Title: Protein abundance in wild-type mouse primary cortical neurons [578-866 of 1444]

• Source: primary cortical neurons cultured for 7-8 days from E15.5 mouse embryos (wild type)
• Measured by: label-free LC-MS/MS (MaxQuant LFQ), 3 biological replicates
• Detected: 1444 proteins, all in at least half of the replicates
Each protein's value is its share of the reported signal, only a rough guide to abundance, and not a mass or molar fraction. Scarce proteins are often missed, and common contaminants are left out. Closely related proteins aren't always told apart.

578. Thioredoxin-dependent peroxide reductase, mitochondrial (Prdx3) | 0.023%
579. 26S proteasome non-ATPase regulatory subunit 7 (Psmd7) | 0.023%
580. Transgelin-3 (Tagln3) | 0.023%
581. Drebrin-like protein (Dbnl) | 0.023%
582. Ezrin (Ezr) | 0.023%
583. Inorganic pyrophosphatase (Ppa1) | 0.022%
584. Proteasome subunit beta type-2 (Psmb2) | 0.022%
585. Aspartate aminotransferase, cytoplasmic (Got1) | 0.022%
586. NADPH--cytochrome P450 reductase (Por) | 0.022%
587. 26S proteasome non-ATPase regulatory subunit 13 (Psmd13) | 0.022%
588. RNA-binding protein 14 (Rbm14) | 0.022%
589. Syntaxin-12 (Stx12) | 0.022%
590. ELKS/Rab6-interacting/CAST family member 1 (Erc1) | 0.022%
591. Ras GTPase-activating protein-binding protein 1 (G3bp1) | 0.022%
592. Cytoplasmic aconitate hydratase (Aco1) | 0.022%
593. Actin-related protein 2/3 complex subunit 1A (Arpc1a) | 0.022%
594. Ubiquitin carboxyl-terminal hydrolase 14 (Usp14) | 0.022%
595. Coactosin-like protein (Cotl1) | 0.022%
596. Short/branched chain specific acyl-CoA dehydrogenase, mitochondrial (Acadsb) | 0.022%
597. Phosphoserine aminotransferase (Psat1) | 0.022%
598. Ataxin-10 (Atxn10) | 0.022%
599. Bifunctional purine biosynthesis protein ATIC (Atic) | 0.022%
600. 26S proteasome regulatory subunit 4 (Psmc1) | 0.022%
601. Neuroplastin (Nptn) | 0.021%
602. Histone-binding protein RBBP4 (Rbbp4) | 0.021%
603. Ras-related protein Rab-18 (Rab18) | 0.021%
604. Histone H1.0 (H1-0) | 0.021%
605. Small glutamine-rich tetratricopeptide repeat-containing protein alpha (Sgta) | 0.021%
606. Tetraspanin-7 (Tspan7) | 0.021%
607. Phenylalanine--tRNA ligase beta subunit (Farsb) | 0.021%
608. Lysophospholipase D GDPD1 (Gdpd1) | 0.021%
609. Heterogeneous nuclear ribonucleoprotein L-like (Hnrnpll) | 0.021%
610. Serine-threonine kinase receptor-associated protein (Strap) | 0.021%
611. Pyrroline-5-carboxylate reductase 2 (Pycr2/Pycr1) | 0.021%
612. ELAV-like protein 3 (Elavl3) | 0.021%
613. CAP-Gly domain-containing linker protein 2 (Clip2) | 0.021%
614. Nucleoside diphosphate kinase A (Nme1) | 0.021%
615. Eukaryotic translation initiation factor 2 subunit 1 (Eif2s1) | 0.021%
616. Myosin-9 (Myh9) | 0.021%
617. Lysine--tRNA ligase (Kars1) | 0.021%
618. Scaffold attachment factor B1 (Safb) | 0.021%
619. 26S proteasome non-ATPase regulatory subunit 11 (Psmd11) | 0.021%
620. Peptidyl-prolyl cis-trans isomerase FKBP1A (Fkbp1a) | 0.021%
621. Small ribosomal subunit protein eS26 (Rps26) | 0.02%, detected in 2 of 3
622. OX-2 membrane glycoprotein (Cd200) | 0.02%
623. Sodium- and chloride-dependent GABA transporter 3 (Slc6a11) | 0.02%
624. Septin-2 (Septin2) | 0.02%
625. Cofilin-2 (Cfl2) | 0.02%
626. Small nuclear ribonucleoprotein Sm D3 (Snrpd3) | 0.02%
627. Parathymosin (Ptms) | 0.02%
628. Superoxide dismutase [Mn], mitochondrial (Sod2) | 0.02%
629. Coatomer subunit gamma-1 (Copg1) | 0.02%
630. Vesicle-trafficking protein SEC22b (Sec22b) | 0.02%
631. Synaptic vesicle glycoprotein 2A (Sv2a) | 0.02%
632. Proteasome subunit beta type-3 (Psmb3) | 0.02%
633. Lanosterol synthase (Lss) | 0.02%
634. NACHT (Nlrp2) | 0.02%, detected in 2 of 3
635. Complex I assembly factor ACAD9, mitochondrial (Acad9) | 0.02%
636. Unconventional myosin-XVIIIa (Myo18a) | 0.02%
637. Nestin (Nes) | 0.02%
638. Large ribosomal subunit protein eL43 (Rpl37a) | 0.02%
639. Cell adhesion molecule 1 (Cadm1) | 0.02%
640. Nucleolar protein 58 (Nop58) | 0.02%
641. 26S proteasome non-ATPase regulatory subunit 12 (Psmd12) | 0.02%
642. 1-phosphatidylinositol 4,5-bisphosphate phosphodiesterase beta-1 (Plcb1) | 0.02%
643. Cytoplasmic dynein 1 intermediate chain 2 (Dync1i2) | 0.02%
644. Tricarboxylate transport protein, mitochondrial (Slc25a1) | 0.02%
645. Hsc70-interacting protein (St13) | 0.02%
646. SWI/SNF-related matrix-associated actin-dependent regulator of chromatin subfamily A member 5 (Smarca5) | 0.02%
647. Small ribosomal subunit protein eS27 (Rps27/Rps27l) | 0.02%, detected in 2 of 3
648. ADP-ribosylation factor-like protein 3 (Arl3) | 0.02%
649. Large ribosomal subunit protein uL13 (Rpl13a) | 0.019%
650. Immunoglobulin superfamily member 3 (Igsf3) | 0.019%
651. RNA-splicing ligase RtcB homolog (Rtcb) | 0.019%
652. RuvB-like 2 (Ruvbl2) | 0.019%
653. Synapsin-2 (Syn2) | 0.019%
654. Protein arginine N-methyltransferase 1 (Prmt1) | 0.019%
655. Serpin H1 (Serpinh1) | 0.019%
656. Splicing factor U2AF 65 kDa subunit (U2af2) | 0.019%
657. Lymphocyte antigen 6H (Ly6h) | 0.019%
658. Tyrosine--tRNA ligase, cytoplasmic (Yars1) | 0.019%
659. Eukaryotic translation initiation factor 3 subunit D (Eif3d) | 0.019%
660. 4-aminobutyrate aminotransferase, mitochondrial (Abat) | 0.019%
661. Limbic system-associated membrane protein (Lsamp) | 0.019%
662. Amphiphysin (Amph) | 0.019%
663. NADH dehydrogenase [ubiquinone] 1 beta subcomplex subunit 11, mitochondrial (Ndufb11) | 0.019%
664. Armadillo repeat-containing protein 10 (Armc10) | 0.019%
665. 26S proteasome non-ATPase regulatory subunit 4 (Psmd4) | 0.019%
666. C-terminal-binding protein 1 (Ctbp1) | 0.019%
667. Protein RCC2 (Rcc2) | 0.019%
668. Aldo-keto reductase family 1 member B1 (Akr1b1) | 0.019%
669. Carboxypeptidase E (Cpe) | 0.019%
670. Stomatin-like protein 2, mitochondrial (Stoml2) | 0.019%
671. Lon protease homolog, mitochondrial (Lonp1) | 0.018%
672. Thioredoxin-like protein 1 (Txnl1) | 0.018%
673. Myosin regulatory light chain 12B (Myl12b/Myl9) | 0.018%
674. Small ribosomal subunit protein eS24 (Rps24) | 0.018%
675. Alpha-1,3/1,6-mannosyltransferase ALG2 (Alg2) | 0.018%
676. Cell adhesion molecule 3 (Cadm3) | 0.018%
677. Peptidyl-prolyl cis-trans isomerase NIMA-interacting 1 (Pin1) | 0.018%
678. 3-mercaptopyruvate sulfurtransferase (Mpst) | 0.018%
679. Acyl-CoA 6-desaturase (Fads2) | 0.018%
680. Hepatoma-derived growth factor (Hdgf) | 0.018%
681. General transcription factor II-I (Gtf2i) | 0.018%
682. DNA repair nuclease/redox regulator APEX1 (Apex1) | 0.018%
683. Proteasome subunit beta type-7 (Psmb7) | 0.018%
684. rRNA 2'-O-methyltransferase fibrillarin (Fbl) | 0.018%
685. Ubiquitin thioesterase OTUB1 (Otub1) | 0.018%
686. Protein transport protein Sec31A (Sec31a) | 0.018%
687. Fatty acid CoA ligase Acsl3 (Acsl3) | 0.018%
688. Myotrophin (Mtpn) | 0.018%
689. AP-3 complex subunit delta-1 (Ap3d1) | 0.018%
690. Glutathione S-transferase 3, mitochondrial (Mgst3) | 0.017%
691. Actin-related protein 2/3 complex subunit 2 (Arpc2) | 0.017%
692. Lupus La protein homolog (Ssb) | 0.017%
693. CDGSH iron-sulfur domain-containing protein 1 (Cisd1) | 0.017%
694. Nucleoprotein TPR (Tpr) | 0.017%
695. NADH dehydrogenase [ubiquinone] 1 alpha subcomplex subunit 13 (Ndufa13) | 0.017%
696. Eukaryotic translation initiation factor 4 gamma 2 (Eif4g2) | 0.017%
697. Eukaryotic translation initiation factor 4H (Eif4h) | 0.017%
698. Heterogeneous nuclear ribonucleoprotein H3 (Hnrnph3) | 0.017%
699. 3-ketoacyl-CoA thiolase, mitochondrial (Acaa2) | 0.017%, detected in 2 of 3
700. EGF-like repeat and discoidin I-like domain-containing protein 3 (Edil3) | 0.017%
701. Cleavage and polyadenylation specificity factor subunit 6 (Cpsf6) | 0.017%
702. CaM kinase-like vesicle-associated protein (Camkv) | 0.017%
703. Calcium-dependent secretion activator 1 (Cadps) | 0.017%
704. Methionine--tRNA ligase, cytoplasmic (Mars1) | 0.017%
705. Cytochrome c oxidase subunit 6C (Cox6c) | 0.016%
706. Small nuclear ribonucleoprotein Sm D2 (Snrpd2) | 0.016%
707. Elongation factor 1-beta (Eef1b) | 0.016%
708. Ras-related protein Rab-39A (Rab39a) | 0.016%
709. Cytochrome b-c1 complex subunit Rieske, mitochondrial (Uqcrfs1) | 0.016%
710. Synaptotagmin-1 (Syt1) | 0.016%
711. ATPase GET3 (Get3) | 0.016%
712. Large ribosomal subunit protein uL29 (Rpl35) | 0.016%
713. Reticulocalbin-2 (Rcn2) | 0.016%
714. Tropomodulin-2 (Tmod2) | 0.016%
715. Septin-5 (Septin5) | 0.016%
716. Spermidine synthase (Srm) | 0.016%
717. Large ribosomal subunit protein uL24 (Rpl26) | 0.016%
718. Splicing factor 3A subunit 1 (Sf3a1) | 0.016%
719. CYFIP-related Rac1 interactor B (Cyrib) | 0.016%
720. Ras-related protein Rab-35 (Rab35) | 0.016%
721. SAP domain-containing ribonucleoprotein (Sarnp) | 0.016%
722. Acidic leucine-rich nuclear phosphoprotein 32 family member A (Anp32a) | 0.016%
723. Ubiquitin carboxyl-terminal hydrolase isozyme L3 (Uchl3/Uchl4) | 0.016%
724. Ras-related protein Rab-5A (Rab5a) | 0.016%
725. Ras-related protein Rab-1B (Rab1b) | 0.016%
726. NADH dehydrogenase [ubiquinone] 1 alpha subcomplex subunit 8 (Ndufa8) | 0.016%
727. CUGBP Elav-like family member 2 (Celf2) | 0.016%
728. 26S proteasome regulatory subunit 6A (Psmc3) | 0.016%
729. 2-oxoglutarate dehydrogenase-like, mitochondrial (Ogdhl) | 0.016%
730. NADH dehydrogenase [ubiquinone] 1 alpha subcomplex subunit 6 (Ndufa6) | 0.016%
731. Proto-oncogene tyrosine-protein kinase Src (Src) | 0.016%
732. Secretory carrier-associated membrane protein 1 (Scamp1) | 0.016%, detected in 2 of 3
733. Large proline-rich protein BAG6 (Bag6) | 0.016%
734. CD81 antigen (Cd81) | 0.016%
735. Protein SET (Set) | 0.016%
736. NEDD8-conjugating enzyme Ubc12 (Ube2m) | 0.016%
737. Inositol monophosphatase 1 (Impa1) | 0.016%
738. MICOS complex subunit Mic19 (Chchd3) | 0.016%
739. Dehydrogenase/reductase SDR family member 1 (Dhrs1) | 0.016%
740. Asparagine--tRNA ligase, cytoplasmic (Nars1) | 0.015%
741. Peripheral plasma membrane protein CASK (Cask) | 0.015%
742. Neurochondrin (Ncdn) | 0.015%
743. Structural maintenance of chromosomes protein 3 (Smc3) | 0.015%
744. Opioid binding protein/cell adhesion molecule-like (Opcml) | 0.015%, detected in 2 of 3
745. BDNF/NT-3 growth factors receptor (Ntrk2) | 0.015%
746. Cytoplasmic FMR1-interacting protein 2 (Cyfip2) | 0.015%
747. Small ribosomal subunit protein eS10 (Rps10) | 0.015%
748. Dihydropyrimidinase-related protein 1 (Crmp1) | 0.015%
749. Phosphatidylinositol 5-phosphate 4-kinase type-2 beta (Pip4k2b/Pip4k2a) | 0.015%
750. Large ribosomal subunit protein P2 (Rplp2) | 0.015%, detected in 2 of 3
751. Large ribosomal subunit protein P1 (Rplp1) | 0.015%, detected in 2 of 3
752. Calponin-3 (Cnn3) | 0.015%
753. Dihydropteridine reductase (Qdpr) | 0.015%
754. Transmembrane emp24 domain-containing protein 10 (Tmed10) | 0.015%
755. S-adenosylmethionine synthase isoform type-2 (Mat2a) | 0.015%
756. Protein phosphatase 3 catalytic subunit alpha (Ppp3ca) | 0.015%
757. Large ribosomal subunit protein eL19 (Rpl19) | 0.015%
758. Ras-related protein Rab-6B (Rab6b) | 0.015%
759. CB1 cannabinoid receptor-interacting protein 1 (Cnrip1) | 0.015%
760. AP-1 complex subunit gamma-1 (Ap1g1) | 0.015%
761. Synaptophysin (Syp) | 0.015%, detected in 2 of 3
762. Chromobox protein homolog 5 (Cbx5) | 0.015%
763. Neurotrimin (Ntm) | 0.015%
764. Plexin-A1 (Plxna1) | 0.015%
765. Acetoacetyl-CoA synthetase (Aacs) | 0.015%
766. Mitochondrial import receptor subunit TOM40 homolog (Tomm40) | 0.015%
767. CD166 antigen (Alcam) | 0.015%
768. Gephyrin (Gphn) | 0.014%
769. Syntaxin-7 (Stx7) | 0.014%
770. Beta-soluble NSF attachment protein (Napb) | 0.014%
771. Heterogeneous nuclear ribonucleoprotein U-like protein 1 (Hnrnpul1) | 0.014%
772. Glutamine amidotransferase-like class 1 domain-containing protein 3, mitochondrial (Gatd3) | 0.014%
773. Guanine nucleotide-binding protein G(i) subunit alpha-3 (Gnai3) | 0.014%
774. Macrophage migration inhibitory factor (Mif) | 0.014%, detected in 2 of 3
775. DmX-like protein 2 (Dmxl2) | 0.014%
776. Small nuclear ribonucleoprotein Sm D1 (Snrpd1) | 0.014%
777. Cytosolic non-specific dipeptidase (Cndp2) | 0.014%
778. V-type proton ATPase subunit D (Atp6v1d) | 0.014%
779. Large ribosomal subunit protein eL29 (Rpl29) | 0.014%
780. Trifunctional enzyme subunit beta, mitochondrial (Hadhb) | 0.014%
781. NPC intracellular cholesterol transporter 2 (Npc2) | 0.014%
782. Alpha-soluble NSF attachment protein (Napa) | 0.014%
783. Cytoplasmic dynein 1 light intermediate chain 1 (Dync1li1) | 0.014%
784. 26S proteasome non-ATPase regulatory subunit 14 (Psmd14) | 0.014%
785. Casein kinase II subunit alpha (Csnk2a1) | 0.014%
786. Calcyclin-binding protein (Cacybp) | 0.014%
787. Aspartyl aminopeptidase (Dnpep) | 0.014%
788. Cold shock domain-containing protein E1 (Csde1) | 0.014%
789. Microtubule-associated protein 1 light chain 3 beta (Map1lc3b) | 0.014%, detected in 2 of 3
790. Lanosterol 14-alpha demethylase (Cyp51a1) | 0.014%
791. Isovaleryl-CoA dehydrogenase, mitochondrial (Ivd) | 0.014%
792. Serine/arginine-rich splicing factor 6 (Srsf6) | 0.014%
793. MICOS complex subunit Mic26 (Apoo) | 0.014%
794. Adenylate kinase 2, mitochondrial (Ak2) | 0.014%
795. BOS complex subunit NOMO1 (Nomo1) | 0.014%
796. EH domain-containing protein 1 (Ehd1) | 0.014%
797. Probable ATP-dependent RNA helicase DDX6 (Ddx6) | 0.014%
798. N-acylneuraminate cytidylyltransferase (Cmas) | 0.014%
799. GPI inositol-deacylase (Pgap1) | 0.014%
800. Serine/threonine-protein kinase DCLK2 (Dclk2) | 0.014%
801. F-actin-capping protein subunit alpha-1 (Capza1) | 0.014%
802. FACT complex subunit SSRP1 (Ssrp1) | 0.013%
803. CLIP-associating protein 1 (Clasp1) | 0.013%
804. Lysosome-associated membrane glycoprotein 2 (Lamp2) | 0.013%
805. Eukaryotic initiation factor 4A-III (Eif4a3) | 0.013%
806. Phosphatidate cytidylyltransferase 2 (Cds2) | 0.013%
807. Vesicle-associated membrane protein 2 (Vamp2) | 0.013%, detected in 2 of 3
808. Cell adhesion molecule 4 (Cadm4) | 0.013%
809. Non-histone chromosomal protein HMG-14 (Hmgn1) | 0.013%
810. ATP synthase F(1) complex subunit epsilon, mitochondrial (Atp5f1e) | 0.013%, detected in 2 of 3
811. Dipeptidyl peptidase 3 (Dpp3) | 0.013%
812. COP9 signalosome complex subunit 4 (Cops4) | 0.013%
813. Cold-inducible RNA-binding protein (Cirbp) | 0.013%
814. Kinesin-like protein KIF1A (Kif1a) | 0.013%
815. Reticulon-1 (Rtn1) | 0.013%
816. GMP synthase [glutamine-hydrolyzing] (Gmps) | 0.013%, detected in 2 of 3
817. Large ribosomal subunit protein eL42 (Rpl36a) | 0.013%
818. Nuclear mitotic apparatus protein 1 (Numa1) | 0.013%
819. Nuclear transport factor 2 (Nutf2) | 0.013%
820. Radixin (Rdx) | 0.013%
821. H1 histone family, member X (H1f10) | 0.013%
822. Structural maintenance of chromosomes protein 1A (Smc1a) | 0.013%
823. Glycerol-3-phosphate dehydrogenase 1-like protein (Gpd1l) | 0.013%
824. Serine/threonine-protein phosphatase 2B catalytic subunit beta isoform (Ppp3cb) | 0.013%
825. Platelet-activating factor acetylhydrolase IB subunit alpha2 (Pafah1b2) | 0.013%, detected in 2 of 3
826. Polypyrimidine tract-binding protein 1 (Ptbp1) | 0.013%
827. DnaJ homolog subfamily A member 2 (Dnaja2) | 0.013%
828. Xaa-Pro aminopeptidase 1 (Xpnpep1) | 0.013%
829. NADH dehydrogenase [ubiquinone] iron-sulfur protein 7, mitochondrial (Ndufs7) | 0.013%
830. Basigin (Bsg) | 0.013%
831. Striatin-4 (Strn4) | 0.013%
832. NAD(+) hydrolase SARM1 (Sarm1) | 0.013%
833. Actin-related protein 2/3 complex subunit 5 (Arpc5) | 0.013%
834. Lamin-B2 (Lmnb2) | 0.013%
835. Rabankyrin-5 (Ankfy1) | 0.013%
836. Cell adhesion molecule 2 (Cadm2) | 0.013%
837. Sterol-4-alpha-carboxylate 3-dehydrogenase, decarboxylating (Nsdhl) | 0.013%, detected in 2 of 3
838. Very-long-chain (3R)-3-hydroxyacyl-CoA dehydratase 3 (Hacd3) | 0.013%
839. Glutamine synthetase (Glul) | 0.012%
840. Calmodulin (Calm1) | 0.012%, detected in 2 of 3
841. Actin-related protein 2/3 complex subunit 3 (Arpc3) | 0.012%
842. Trifunctional purine biosynthetic protein adenosine-3 (Gart) | 0.012%
843. Adapter Sh3bgrl (Sh3bgrl) | 0.012%
844. NAD(P)H-hydrate epimerase (Naxe) | 0.012%
845. Small ubiquitin-related modifier 2 (Sumo2) | 0.012%, detected in 2 of 3
846. Diphosphoinositol polyphosphate phosphohydrolase 1 (Nudt3) | 0.012%
847. Nucleolar RNA helicase 2 (Ddx21) | 0.012%
848. Phospholipid phosphatase 3 (Plpp3) | 0.012%
849. Endoplasmic reticulum resident protein 44 (Erp44) | 0.012%
850. Transformer-2 protein homolog beta (Tra2b) | 0.012%
851. Protein NDRG2 (Ndrg2) | 0.012%
852. Rho GTPase-activating protein 1 (Arhgap1) | 0.012%
853. Regulator of nonsense transcripts 1 (Upf1) | 0.012%
854. Coronin-1B (Coro1b) | 0.012%
855. WD repeat-containing protein 47 (Wdr47) | 0.012%
856. Transmembrane emp24 domain-containing protein 7 (Tmed7) | 0.012%
857. Ras-related protein Rab-5B (Rab5b) | 0.012%
858. Mitochondrial inner membrane m-AAA protease component AFG3L2 (Afg3l2) | 0.012%
859. Structural maintenance of chromosomes flexible hinge domain-containing protein 1 (Smchd1) | 0.012%
860. ATP synthase F(0) complex subunit k, mitochondrial (Atp5mk) | 0.012%
861. NADH dehydrogenase [ubiquinone] iron-sulfur protein 8, mitochondrial (Ndufs8) | 0.012%
862. Acidic leucine-rich nuclear phosphoprotein 32 family member E (Anp32e) | 0.012%
863. Afadin (Afdn) | 0.012%
864. Methylmalonate-semialdehyde/malonate-semialdehyde dehydrogenase [acylating], mitochondrial (Aldh6a1) | 0.012%
865. Cadherin-2 (Cdh2) | 0.012%
866. NADH dehydrogenase [ubiquinone] 1 alpha subcomplex subunit 12 (Ndufa12) | 0.012%